## Mus musculus Hap1 Huntingtin-associated protein 1 [O35668]

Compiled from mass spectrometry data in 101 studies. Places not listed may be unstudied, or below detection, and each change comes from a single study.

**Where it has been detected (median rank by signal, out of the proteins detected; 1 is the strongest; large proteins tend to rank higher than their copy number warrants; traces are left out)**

• hypothalamus; rank 740 of 3900 (9 studies, middle half 670 to 850)
• thalamus; rank 1400 of 8800 (1 study)
• midbrain; rank 1200 of 5100 (1 study)
• ventral tegmental area; rank 980 of 3200 (1 study)
• suprachiasmatic nucleus; rank 710 of 1500 (1 study)
• medial forebrain bundle; rank 770 of 1500 (1 study)
• ventral mesencephalon; rank 910 of 1500 (1 study)
• brainstem; rank 1800 of 5000 (2 studies, 1300 to 2400)
• striatum; rank 2000 of 6100 (6 studies, 1500 to 3700)
• spinal cord; rank 1600 of 3400 (4 studies, 1200 to 3200)
• brain; rank 2100 of 6000 (25 studies, middle half 1900 to 2700)
• hippocampus; rank 2400 of 5100 (16 studies, middle half 1700 to 2900)
• kidney; rank 3300 of 9200 (2 studies, 1300 to 5400)
• frontal cortex; rank 2300 of 4200 (1 study)
• olfactory bulb; rank 2200 of 3600 (1 study)
• forebrain excitatory neurons; rank 2500 of 4700 (1 study)
• inhibitory forebrain neurons; rank 2300 of 3800 (1 study)
• circle of Willis; rank 2400 of 4000 (1 study)
• prefrontal cortex; rank 2700 of 5100 (1 study)
• MIN6 cells; rank 3400 of 8300 (1 study)
• pancreatic islets; rank 3200 of 7200 (4 studies, 1900 to 3500)
• retina; rank 3000 of 5800 (3 studies, 1900 to 3500)
• cerebral cortex; rank 3400 of 7100 (4 studies, 2600 to 4400)
• Neuro-2a cells; rank 3500 of 7200 (2 studies, 3400 to 3500)
• NIH-3T3 cells; rank 3300 of 5700 (1 study)
• cerebellum; rank 3500 of 6500 (2 studies, 2200 to 4900)
• primary neurons; rank 4300 of 9200 (1 study)
• hippocampal neurons; rank 3900 of 7300 (2 studies, 3800 to 4000)
• round spermatids; rank 4200 of 7000 (1 study)
• nucleus accumbens; rank 3700 of 5400 (1 study)
• liver; rank 5200 of 11000 (1 study)
• forebrain; rank 4500 of 7600 (1 study)
• NSC-34 cells; rank 4400 of 6300 (1 study)
• embryonic stem cells; rank 4800 of 7200 (1 study)
• spermatogonia; rank 5000 of 7300 (1 study)

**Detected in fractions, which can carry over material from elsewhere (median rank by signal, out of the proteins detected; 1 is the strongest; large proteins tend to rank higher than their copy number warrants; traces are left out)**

• brain, nucleus; rank 760 of 3100 (1 study)
• inferior colliculus, synaptosome-enriched P2 fraction; rank 1400 of 4700 (1 study)

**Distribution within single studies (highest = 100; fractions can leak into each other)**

• cerebellum 100, hippocampus 63, cerebral cortex 41
• brain 100, liver 20, kidney 19

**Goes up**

• 46C mouse embryonic stem cells | 2i + LIF medium vs serum + LIF medium | 2.1-fold (n=2)
• mouse CCE embryonic stem cells | catalytic-mutant LSD1 (A540E/K662A) rescue vs Lsd1 knockout | 1.3-fold (n=4)
• pancreatic islets of female mice | beta-cell Vps41 knockout vs floxed control | 5.6-fold (n=3)

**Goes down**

• brain of C57BL/6J mice | 4 weeks vs 1 week of age | 2.2-fold (n=9)
• sorted male germ cells from mouse testis | round spermatids vs late diplotene spermatocytes | 1.5-fold (n=3)
• sorted male germ cells from mouse testis | early pachytene vs zygotene spermatocytes | 3.1-fold (n=3)

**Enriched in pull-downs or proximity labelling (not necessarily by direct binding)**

• streptavidin pull-downs from brainstem of adult mice | TH-Cre;Rosa26-TurboID biotinylated-protein pull-down vs wild-type without TurboID | 12-fold (n=3)
• affinity pull-downs from cultured mouse cells | wild-type bait pull-down vs control pull-down | quantified only in wild-type bait (n=3)
• anti-FLAG pull-downs from Eif4a2-knockout mouse embryonic stem cells | FLAG-Eif4a2 PTC pull-down vs empty FLAG vector | quantified only in Eif4a2 PTC (n=3)
• biotinylated proteins captured from hippocampal CA1 pyramidal neurons of mice | Homer1 intrabody-TurboID vs control TurboID | quantified only in Homer1-TurboID (n=4)
• anti-HA lysosome immunoprecipitates from mouse Neuro-2a neuroblastoma cells | TMEM192-3xHA anti-HA LysoIP vs untagged background, cells expressing human APOE3 | 13-fold (n=3)

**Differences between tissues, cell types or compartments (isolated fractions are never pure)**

• Mus musculus | dorsal spinal cord vs dorsal root ganglia | quantified only in Spinal cord (n=6)
• Mus musculus | kidney vs brain | 5.2-fold lower (n=2)
• Mus musculus | liver vs brain | 4.9-fold lower (n=2)